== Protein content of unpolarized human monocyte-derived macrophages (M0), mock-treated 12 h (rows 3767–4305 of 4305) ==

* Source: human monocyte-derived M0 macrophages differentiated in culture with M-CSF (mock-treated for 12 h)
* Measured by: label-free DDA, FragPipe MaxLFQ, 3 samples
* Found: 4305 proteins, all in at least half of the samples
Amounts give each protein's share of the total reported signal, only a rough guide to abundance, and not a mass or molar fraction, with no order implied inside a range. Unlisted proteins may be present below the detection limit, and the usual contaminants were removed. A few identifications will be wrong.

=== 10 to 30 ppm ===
* ABCA1
* ABCC5
* ABHD17B
* ADAP2
* ADCY3
* AK4
* ALG12
* AP1S1
* APP
* ARID1A
* ARL6IP6
* ASCC3
* ATXN2
* BCS1L
* C11orf68
* C18orf32
* C19orf25
* CDA
* CDC40
* CDK9
* CNOT9
* COA6
* CSNK1D
* CTSO
* CXorf38
* DCAF8
* DDX54
* DHTKD1
* DHX29
* DHX36
* DLG1
* DRAM2
* EBAG9
* EIF4E2
* EXOSC6
* EXOSC8
* FBXL20
* FHIP2A
* FHL1
* FHL3
* FOXK1
* GAB2
* GGA3
* GNA12
* GNL1
* GNL2
* GTF3C5
* GTPBP1
* HEXIM1
* IDUA
* IFIT3
* LANCL1
* LANCL2
* LILRA5
* LRRK2
* MAP3K2
* MARK3
* MBOAT1
* MICU2
* MINDY1
* MIOS
* MMAA
* MORC3
* MRPL20
* MRPS16
* MTM1
* MTMR10
* MTMR6
* MTPAP
* MVD
* NECTIN4
* NEK6
* NOL11
* NSA2
* NUBP2
* NUDT2
* NUP188
* NUP88
* NXF1
* OPLAH
* PAFAH2
* PALM2AKAP2
* PANX1
* PAPOLA
* PDE8A
* PELP1
* PIK3CD
* PIK3CG
* PNKP
* POLR2C
* PPHLN1
* PPP1R11
* PPP1R12C
* PPP4R3A
* PTPRA
* PTPRO
* QTRT2
* RAB3IL1
* RAE1
* RASA1
* RAVER1
* RBM27
* RBM5
* RBP1
* REL
* RILPL2
* RIPOR1
* RNF40
* RRP15
* RRP8
* SDF4
* SIPA1
* SLAMF8
* SLC25A16
* SLC35E3
* SRGAP2
* SRPK1
* SSU72
* STAMBP
* TANK
* TARS2
* TBC1D24
* TGFB1
* TGFBRAP1
* THOC5
* THYN1
* TIMM21
* TM7SF3
* TMEM223
* TMEM263
* TMEM41A
* TP53BP1
* TRAFD1
* TRIM22
* TRIM56
* TRPM4
* TUBGCP3
* UBE2I
* UQCC1
* URM1
* VAMP4
* VCPIP1
* VPS37A
* WASHC2C
* WDR12
* XPOT
* YPEL5
* ZC3H13
* ZMIZ1
* ZNRF2
* ZPR1

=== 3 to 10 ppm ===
* AAAS
* AARS2
* AATF
* ACOT4
* ADAMDEC1
* AGO1
* AHCTF1
* AKAP11
* ALG8
* AP5M1
* AP5S1
* APAF1
* APH1A
* AQR
* ARHGAP10
* ARHGAP12
* ARHGAP31
* ARL11
* ATG4A
* ATL1
* ATP11B
* ATP11C
* AVEN
* B4GALT7
* BAG3
* BAG5
* BAIAP2
* BCAR1
* BCL10
* BICD2
* BIN1
* BIRC6
* BLOC1S5
* BOD1L1
* BYSL
* BZW2
* C1orf162
* C1orf174
* C2
* C2CD2L
* C3
* C9orf72
* C9orf78
* CAMK1
* CASP8
* CBFB
* CCDC12
* CCDC25
* CCNK
* CD83
* CDC73
* CHAMP1
* CHD1L
* CHD2
* CHST11
* CLASP1
* CLEC4E
* CLUH
* CMTM3
* CNEP1R1
* CNOT10
* CNST
* COG1
* COG3
* COG4
* COG8
* COL6A1
* COX11
* CPNE8
* CRABP2
* CROT
* CRYBG3
* CTNNB1
* CTPS2
* CTTNBP2NL
* CYP51A1
* DCAF13
* DDX20
* DDX56
* DGUOK
* DHX16
* DIMT1
* DNAJB2
* DNAJC16
* DNTTIP1
* DPF2
* DTNB
* EIF1AD
* ELOA
* EML3
* EPG5
* ERC1
* ETNK1
* EXD2
* EXOC6B
* EXOSC2
* EXOSC9
* FAF1
* FAM107B
* FAM136A
* FAM234A
* FARS2
* FAS
* FNTB
* FOLR2
* FRG1
* FYTTD1
* GALT
* GASK1B
* GATC
* GBP2
* GCC2
* GET1
* GFM2
* GIMAP2
* GIPC1
* GNA15
* GNE
* GOLGA1
* GPATCH8
* GPHN
* GPR89A
* GRK3
* GSK3A
* GXYLT1
* HAT1
* HEATR1
* HERPUD1
* HIP1
* HPS3
* HTRA2
* IFIT5
* IKZF1
* IL17RA
* IMP3
* JMJD6
* KIAA0319L
* KIDINS220
* KIF16B
* KLC4
* L2HGDH
* LARP4
* LAT2
* LEPROT
* LIN7C
* LMBRD2
* LRRC57
* LSM14A
* LSM6
* LSR
* LY96
* LYRM4
* LYSET
* MAD1L1
* MAEA
* MAN2C1
* MAOA
* MAP3K20
* MAPK7
* MAPRE3
* MBNL1
* MCMBP
* MECR
* MEGF9
* MEPCE
* MKRN2
* MLYCD
* MON2
* MORF4L1
* MRPL15
* MRPL16
* MRPL2
* MRPL47
* MRPL58
* MRPL9
* MRPS10
* MRPS14
* MRPS15
* MRPS25
* MRPS33
* MSH2
* MTHFD1L
* MTMR3
* MTMR9
* MUL1
* MYCBP2
* NAA50
* NACC1
* NAXD
* NBN
* NCBP2
* NCKAP5L
* NDUFAF4
* NDUFAF5
* NDUFS6
* NFKBIE
* NGDN
* NIFK
* NIPBL
* NKAP
* NKIRAS2
* NKRF
* NOB1
* NOC4L
* NOP53
* NOP9
* NPM3
* NT5C3A
* NTMT1
* NUDCD3
* NUDT1
* NUDT14
* NUDT4B
* NUP37
* NXT2
* OCRL
* OGFOD3
* ORAI1
* OTUD4
* PACS2
* PAF1
* PCYT2
* PDE3B
* PFKFB2
* PHF6
* PHKG2
* PHYKPL
* PI4K2B
* PIEZO1
* PIK3R5
* PIKFYVE
* PLCD1
* POGLUT3
* POGZ
* POLR1C
* POLR2G
* POLR2H
* POLR2I
* PPIC
* PPM1L
* PPP1R10
* PPP2R5C
* PPWD1
* PRCC
* PRPF39
* PSD4
* PSMG2
* PSPH
* PTGFRN
* PUM3
* RAB23
* RAB24
* RAF1
* RAI14
* RALBP1
* RAPGEF1
* RARRES1
* RASA3
* RASAL3
* RBCK1
* RBM19
* RBM42
* RDH10
* RDH13
* RELCH
* RMND1
* RNF113A
* RNF149
* RNF31
* RPAP3
* RPP30
* RPP40
* RPRD2
* RPS6KA4
* RPTOR
* RTN4IP1
* RXRB
* SAP30L
* SARAF
* SARDH
* SCLY
* SCRN3
* SEC22A
* SEMA3C
* SEMA4D
* SEMA6B
* SF3B6
* SFT2D3
* SHKBP1
* SLC16A7
* SLC1A3
* SLC25A32
* SLC25A35
* SLC26A6
* SLC30A1
* SLC30A9
* SLC44A2
* SLC47A1
* SLC9A9
* SMARCA2
* SMARCB1
* SMARCC1
* SMIM12
* SMIM20
* SMPD4
* SNIP1
* SP1
* SP3
* SPECC1L
* SPIRE1
* SPP1
* SQLE
* SRFBP1
* SSH3
* STAB1
* STRBP
* STX17
* STXBP5
* SULF2
* SUPV3L1
* TAF5
* TARBP2
* TAX1BP1
* TBC1D20
* TERF2
* TFIP11
* THOC6
* THOC7
* TIMP2
* TMA16
* TMEM179B
* TMEM243
* TMEM87A
* TMUB2
* TNIK
* TP53I3
* TPM1
* TRAF6
* TRAPPC2L
* TRAPPC6B
* TRIM26
* TRIM33
* TRIM38
* TRIP11
* TRIP4
* TRIP6
* TRMT2A
* TRMT5
* TSC2
* TSPAN31
* UBAC1
* UBE4B
* UBL3
* UNK
* UPF2
* USE1
* USF2
* USP30
* UTP11
* UTP14A
* UTP6
* UVRAG
* VAV3
* VNN2
* VPS37B
* VPS8
* WAPL
* WDR20
* WDR33
* WDR6
* WTAP
* WWP2
* XAB2
* XRN1
* ZBED1
* ZC3H11A
* ZDHHC17
* ZFP91
* ZFYVE1
* ZNF316
* ZNF787

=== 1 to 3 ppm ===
* CLEC4A
* GTF3C1
* GTPBP2
* H3-3A
* PNPLA8
* QPCT
* SIGLEC5